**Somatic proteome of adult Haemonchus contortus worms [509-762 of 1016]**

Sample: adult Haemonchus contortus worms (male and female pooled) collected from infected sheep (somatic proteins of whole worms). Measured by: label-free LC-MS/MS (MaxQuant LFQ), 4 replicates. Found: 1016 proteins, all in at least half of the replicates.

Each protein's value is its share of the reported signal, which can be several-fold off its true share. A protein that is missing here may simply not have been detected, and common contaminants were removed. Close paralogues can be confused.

Rank,Id,Protein,Share (ppm),Detected in
509,HCON_00020360,actin-binding domain containing protein,220,4/4
510,HCON_00039590,factor 1 beta central acidic region and Translation elongation factor EF1B domain containing protein,220,4/4
511,HCON_00068595,triple helix repeat and Type 4 procollagen domain containing protein,210,4/4
512,HCON_00111960,protein PEBP domain containing protein,210,4/4
513,HCON_00163360,and ADAM-TS Spacer 1 and Proteinase inhibitor I2 and Immunoglobulin and PLAC domain containing protein,210,4/4
514,HCON_00191260,[Haemonchus contortus],210,4/4
515,HCON_00134020,protein product,210,4/4
516,HCON_00165550,and Basic leucine zipper and Intermediate filament domain containing protein,210,4/4
517,HCON_00073070,protein product,210,4/4
518,HCON_00001530,oxidoreductase domain containing protein,210,4/4
519,HCON_00016500,protein product,210,4/4
520,HCON_00189690,oxidoreductase domain containing protein,210,4/4
521,HCON_00137550,domain containing protein,210,4/4
522,HCON_00167040,protein product,200,4/4
523,HCON_00061660,domain containing protein,200,4/4
524,HCON_00106270,domain containing protein,200,4/4
525,HCON_00128870,protein product,200,4/4
526,HCON_00036840,[Haemonchus contortus],200,4/4
527,HCON_00074210,domain containing protein,200,4/4
528,HCON_00060870,enzyme domain containing protein,200,4/4
529,HCON_00063190,Cpn60 TCP-1 domain containing protein,200,4/4
530,HCON_00014670,,200,4/4
531,HCON_00008610,protein product,200,4/4
532,HCON_00161030,pyrophosphatase domain containing protein,200,4/4
533,HCON_00031150,inner membrane translocase complex domain containing protein,200,4/4
534,HCON_00081830,alpha motif SAM and PDZ and Pleckstrin homology and GDP-fucose protein O-fucosyltransferase domain containing protein,200,4/4
535,HCON_00048810,Met metabolism domain containing protein,200,4/4
536,HCON_00076940,TPR2 and Tetratricopeptide TPR-1 domain containing protein,200,4/4
537,HCON_00042340,protein domain containing protein,190,4/4
538,HCON_00108430,domain containing protein,190,4/4
539,HCON_00113570,actin-binding domain containing protein,190,4/4
540,HCON_00024570,protein L37ae domain containing protein,190,4/4
541,HCON_00138100,briggsae CBR-LPD-9 protein,190,4/4
542,HCON_00034600,dehydrogenase and Acyl-CoA oxidase dehydrogenase domain containing protein,190,4/4
543,HCON_00023110,synthetase and BTB:POZ domain containing protein,190,4/4
544,HCON_00035500,cyanide hydratase and apolipoprotein N-acyltransferase domain containing protein,190,4/4
545,HCON_00099660,cytochrome reductase transmembrane region and Rieske [2Fe-2S] iron-sulphur domain containing protein,190,4/4
546,HCON_00160600,actin-binding and Spectrin repeat and Src homology-3 and Pleckstrin homology domain containing protein,190,4/4
547,HCON_00024640,protein product,190,4/4
548,HCON_00163970,dehydrogenase reductase SDR domain containing protein,190,4/4
549,HCON_00108110,synthetase domain containing protein,190,4/4
550,HCON_00052310,hydrolase transferase domain containing protein,190,4/4
551,HCON_00055840,domain containing protein,190,4/4
552,HCON_00044630,protein product,190,4/4
553,HCON_00160240,protein product,190,4/4
554,HCON_00133400,b5 domain containing protein,190,3/4
555,HCON_00114750,domain containing protein,190,4/4
556,HCON_00113000,protein product,190,3/4
557,HCON_00031120,domain containing protein,190,4/4
558,HCON_00072270,"RNA helicase domain containing protein, partial",180,4/4
559,HCON_00099670,cytochrome reductase transmembrane region and Rieske [2Fe-2S] iron-sulphur domain containing protein,180,4/4
560,HCON_00044860,protein product,180,3/4
561,HCON_00017890,,180,4/4
562,HCON_00083430,4-hydroxylase alpha-subunit and Oxoglutarate iron-dependent oxygenase domain containing protein,180,4/4
563,HCON_00097400,repeat and Coatomer domain containing protein,180,4/4
564,HCON_00140580,major allergen,180,4/4
565,HCON_00007530,protein product,180,4/4
566,HCON_00186600,[Haemonchus contortus],180,4/4
567,HCON_00040130,TPR-1 domain containing protein,180,4/4
568,HCON_00005880,C1A domain containing protein,180,4/4
569,HCON_00035510,dehydrogenase cyclohydrolase domain containing protein,180,4/4
570,HCON_00095290,protein product,180,4/4
571,HCON_00160170,HpaI aldolase domain containing protein,180,4/4
572,HCON_00016970,[Haemonchus contortus],180,4/4
573,HCON_00136550,protein CBG02857,180,4/4
574,HCON_00074170,transporter domain containing protein,180,4/4
575,HCON_00091790,substrate solute carrier domain containing protein,180,4/4
576,HCON_00021510,[Haemonchus contortus],180,4/4
577,HCON_00036040,domain containing protein,180,4/4
578,HCON_00105480,"ZC410.5, isoform a",180,4/4
579,HCON_00053870,domain containing protein,170,4/4
580,HCON_00099930,oxidoreductase domain containing protein,170,4/4
581,HCON_00188540,[Haemonchus contortus],170,3/4
582,HCON_00011370,(H+)-ATPase G subunit domain containing protein,170,4/4
583,HCON_00005970,C1A domain containing protein,170,4/4
584,HCON_00101940,pyridine nucleotide-disulphide oxidoreductase and Pyridine nucleotide-disulphide oxidoreductase domain containing protein,170,4/4
585,HCON_00032670,C1A domain containing protein,170,4/4
586,HCON_00103865,protein CBG13962,170,3/4
587,HCON_00103350,and Peptidase A1 domain containing protein,170,4/4
588,HCON_00143650,O domain containing protein,170,4/4
589,HCON_00119150,and Haloacid dehalogenase hydrolase domain containing protein,170,4/4
590,HCON_00118750,Sec61 SecY and SecY protein domain containing protein,170,4/4
591,HCON_00194070,C19 and GDP dissociation inhibitor domain containing protein,170,4/4
592,HCON_00123770,protein product,170,4/4
593,HCON_00000480,kinase domain containing protein,170,4/4
594,HCON_00193260,inhibitor I8 domain containing protein,170,4/4
595,HCON_00062210,hand domain containing protein,170,4/4
596,HCON_00075820,"protein product, partial",170,4/4
597,HCON_00042250,protein product,170,4/4
598,HCON_00137470,domain containing protein,170,4/4
599,HCON_00130600,protein domain containing protein,170,4/4
600,HCON_00029960,protein product,170,4/4
601,HCON_00107430,,170,4/4
602,HCON_00185220,domain containing protein,170,4/4
603,HCON_00114360,and EGF and Peptide chain release factor and Class I peptide chain release factor domain containing protein,170,4/4
604,HCON_00004330,protein product,160,4/4
605,HCON_00035990,,160,4/4
606,HCON_00083960,synthetase ligase domain containing protein,160,4/4
607,HCON_00073770,protein product,160,4/4
608,HCON_00023960,protein product,160,4/4
609,HCON_00020860,recognition motif domain containing protein,160,4/4
610,HCON_00001070,protein product,160,4/4
611,HCON_00129480,keto reductase domain containing protein,160,4/4
612,HCON_00075830,protein product,160,4/4
613,HCON_00125930,acid permease-associated region domain containing protein,160,4/4
614,HCON_00155910,O-methyltransferase domain containing protein,160,4/4
615,HCON_00031110,M24B and Peptidase M24 domain containing protein,160,4/4
616,HCON_00044680,phosphate-dependent enzyme domain containing protein,160,4/4
617,HCON_00039067,,160,4/4
618,HCON_00036970,protein product,160,4/4
619,HCON_00079575,protein product,160,4/4
620,HCON_00059400,B4 tRNA-binding and tRNA synthetase domain containing protein,150,4/4
621,HCON_00146620,[Haemonchus contortus],150,4/4
622,HCON_00101490,[Haemonchus contortus],150,4/4
623,HCON_00095840,protein product,150,4/4
624,HCON_00027090,triad (HIT) protein domain containing protein,150,3/4
625,HCON_00059105,dehydrogenase GroES and Alcohol dehydrogenase domain containing protein,150,4/4
626,HCON_00093310,linked oxidase and FAD-linked oxidase domain containing protein,150,4/4
627,HCON_00144350,[Haemonchus contortus],150,3/4
628,HCON_00117660,class-III domain containing protein,150,4/4
629,HCON_00126490,zinc metallopeptidase,150,4/4
630,HCON_00084530,acid binding and Aminoacyl-tRNA synthetase domain containing protein,150,4/4
631,HCON_00079570,transferase domain containing protein,150,4/4
632,HCON_00018830,protein product,150,4/4
633,HCON_00005490,C1A domain containing protein,150,4/4
634,HCON_00072140,epimerase dehydratase domain containing protein,150,4/4
635,HCON_00168040,protein CBG16702,140,4/4
636,HCON_00089970,domain containing protein,140,4/4
637,HCON_00039070,M23 domain containing protein,140,3/4
638,HCON_00065740,reductase succinate dehydrogenase flavoprotein domain containing protein,140,4/4
639,HCON_00189220,"kinesin K39, partial",140,3/4
640,HCON_00072750,inhibitor domain containing protein,140,4/4
641,HCON_00052560,recognition motif domain containing protein,140,4/4
642,HCON_00160710,domain containing protein,140,4/4
643,HCON_00149450,gp25L p24 domain containing protein,140,4/4
644,HCON_00132670,signal peptidase 25 kDa subunit domain containing protein,140,4/4
645,HCON_00106500,finger and RNA recognition motif and Short-chain dehydrogenase reductase SDR domain containing protein,140,4/4
646,HCON_00129950,protein product,140,4/4
647,HCON_00158930,domain containing protein,140,4/4
648,HCON_00126680,M24 domain containing protein,140,4/4
649,HCON_00165600,density lipoprotein-receptor domain containing protein,140,4/4
650,HCON_00194190,protein product,140,4/4
651,HCON_00063160,"dehydrogenase, putative",140,3/4
652,HCON_00191412,,140,2/4
653,HCON_00008700,protein product,140,4/4
654,HCON_00035950,interferon inducible lysosomal thiol reductase GILT domain containing protein,140,4/4
655,HCON_00106860,protein product,140,4/4
656,HCON_00064520,mRNA binding protein domain containing protein,140,4/4
657,HCON_00057790,protein product,130,4/4
658,HCON_00103290,recognition motif domain containing protein,130,3/4
659,HCON_00016560,protein product,130,4/4
660,HCON_00067860,beta subunit and EGF domain containing protein,130,4/4
661,HCON_00090800,calnexin domain containing protein,130,4/4
662,HCON_00003840,sperm protein domain containing protein,130,4/4
663,HCON_00054740,domain containing protein,130,4/4
664,HCON_00166870,[Haemonchus contortus],130,4/4
665,HCON_00051360,b domain containing protein,130,4/4
666,HCON_00142868,protein product,130,4/4
667,HCON_00125160,protein from Anisakis simplex,130,4/4
668,HCON_00133690,translation initiation factor 4E (eIF-4E) domain containing protein,130,4/4
669,HCON_00134085,type 11 domain containing protein,130,4/4
670,HCON_00112120,"A22B domain containing protein, partial",130,4/4
671,HCON_00156220,A transferase domain containing protein,130,4/4
672,HCON_00001790,domain containing protein,130,4/4
673,HCON_00024530,protein product,130,4/4
674,HCON_00065160,iron-sulfur cluster binding,130,4/4
675,HCON_00030090,domain containing protein,130,4/4
676,HCON_00049730,shock protein 70 domain containing protein,130,4/4
677,HCON_00053740,domain containing protein,130,4/4
678,HCON_00130620,receptor-associated 31 domain containing protein,130,4/4
679,HCON_00030470,"T10B10.4, isoform a",130,4/4
680,HCON_00145570,domain containing protein,130,4/4
681,HCON_00015880,Ocnus domain containing protein,120,3/4
682,HCON_00084780,antigen,120,3/4
683,HCON_00114740,translocase Sec domain containing protein,120,3/4
684,HCON_00020120,repeat domain containing protein,120,3/4
685,HCON_00078080,,120,4/4
686,HCON_00068890,[Haemonchus contortus] >gi,120,3/4
687,HCON_00146290,motif domain containing protein,120,4/4
688,HCON_00076930,"T12D8.9, isoform b",120,4/4
689,HCON_00189110,domain containing protein,120,4/4
690,HCON_00077540,5-phosphate oxidase and Pyridoxine 5-phosphate oxidase domain containing protein,120,4/4
691,HCON_00072440,domain containing protein,120,4/4
692,HCON_00043030,sequence 264 protein,120,4/4
693,HCON_00124360,dehydrogenase reductase SDR domain containing protein,120,3/4
694,HCON_00107140,,120,3/4
695,HCON_00016280,domain containing protein,120,4/4
696,HCON_00012530,cyclase-associated CAP domain containing protein,120,4/4
697,HCON_00185040,component domain containing protein,120,3/4
698,HCON_00009600,protein product,120,4/4
699,HCON_00004320,domain containing protein,120,3/4
700,HCON_00037920,actin domain containing protein,120,4/4
701,HCON_00078110,and Endonuclease exonuclease phosphatase and Peptidase M18 domain containing protein,120,4/4
702,HCON_00079360,keto reductase domain containing protein,120,3/4
703,HCON_00028680,protein product,120,3/4
704,HCON_00097845,of unknown function DUF148 domain containing protein,120,3/4
705,HCON_00096640,domain containing protein,120,4/4
706,HCON_00066710,c oxidase domain containing protein,120,4/4
707,HCON_00057170,domain containing protein,120,4/4
708,HCON_00060760,protein product,110,4/4
709,HCON_00082530,tRNA synthetase and Arginyl-tRNA synthetase and DALR anticodon binding domain containing protein,110,4/4
710,HCON_00103850,domain containing protein,110,4/4
711,HCON_00034140,protein product,110,4/4
712,HCON_00008430,protein S1 and Eukaryotic translation initiation factor 2 domain containing protein,110,3/4
713,HCON_00133150,inhibitor I2 and Peptidase S10 domain containing protein,110,3/4
714,HCON_00030030,domain containing protein,110,4/4
715,HCON_00036310,RNA helicase domain containing protein,110,4/4
716,HCON_00121800,protein product,110,4/4
717,HCON_00044480,domain containing protein,110,4/4
718,HCON_00056410,synthetase and 1-(5-Phosphoribosyl)-5-amino-4-imidazole-carboxylate (AIR) carboxylase domain containing protein,110,4/4
719,HCON_00054660,acid phosphatase domain containing protein,110,4/4
720,HCON_00064360,hydrolase and Glycosyl hydrolase and Alpha-amylase domain containing protein,110,4/4
721,HCON_00007180,,110,4/4
722,HCON_00061920,synthase domain containing protein,110,4/4
723,HCON_00039040,protein L35Ae domain containing protein,110,4/4
724,HCON_00047200,domain containing protein,110,4/4
725,HCON_00093760,extracellular domain containing protein,110,4/4
726,HCON_00127690,nucleotide binding protein (G-protein) domain containing protein,110,4/4
727,HCON_00005955,C1A domain containing protein,110,4/4
728,HCON_00071300,finger domain containing protein,110,4/4
729,HCON_00134410,domain containing protein,110,3/4
730,HCON_00139330,and Ribosomal protein S30 domain containing protein,100,3/4
731,HCON_00016480,protein CBG12578,100,2/4
732,HCON_00106680,domain containing protein,100,4/4
733,HCON_00111020,finger and Sec23 Sec24 trunk region and Sec23 Sec24 beta-sandwich and Sec23 Sec24 helical region and Gelsolin region domain containing protein,100,4/4
734,HCON_00161790,RNA non-specific endonuclease and Coatomer domain containing protein,100,4/4
735,HCON_00078330,dehydrogenase domain containing protein,100,4/4
736,HCON_00074680,domain containing protein,100,4/4
737,HCON_00106460,,100,4/4
738,HCON_00166245,protein NADH dehydrogenase and Barrier to autointegration factor domain containing protein,100,4/4
739,HCON_00072650,surface antigen (D15) domain containing protein,100,4/4
740,HCON_00067490,adaptor domain containing protein,100,4/4
741,HCON_00107530,synthetase and Valyl Leucyl Isoleucyl-tRNA synthetase domain containing protein,100,4/4
742,HCON_00022530,glutaminyl-tRNA synthetase and WHEP-TRS domain containing protein,100,4/4
743,HCON_00158870,hand domain containing protein,100,3/4
744,HCON_00026550,domain containing protein,100,4/4
745,HCON_00116270,domain containing protein,100,3/4
746,HCON_00166960,"actin-binding and Filamin ABP280 repeat domain containing protein, partial",100,4/4
747,HCON_00001500,"domain containing protein, partial",99,4/4
748,HCON_00059050,domain containing protein,99,4/4
749,HCON_00038110,histidine ammonia-lyase domain containing protein,99,4/4
750,HCON_00191700,cuticle collagen and Collagen triple helix repeat domain containing protein,99,4/4
751,HCON_00192590,domain containing protein,98,3/4
752,HCON_00003930,protein product,98,4/4
753,HCON_00091530,repeat domain containing protein,97,4/4
754,HCON_00099840,of unknown function DUF148 domain containing protein,97,3/4
755,HCON_00189980,protein GDP dissociation inhibitor domain containing protein,96,3/4
756,HCON_00037370,protein CBG15758,96,3/4
757,HCON_00102940,protein product,95,2/4
758,HCON_00125470,protein product,95,4/4
759,HCON_00073810,nucleotide exchange factor domain containing protein,95,4/4
760,HCON_00004300,protein product,94,4/4
761,HCON_00009650,protein product,93,2/4
762,HCON_00065470,protein product,93,4/4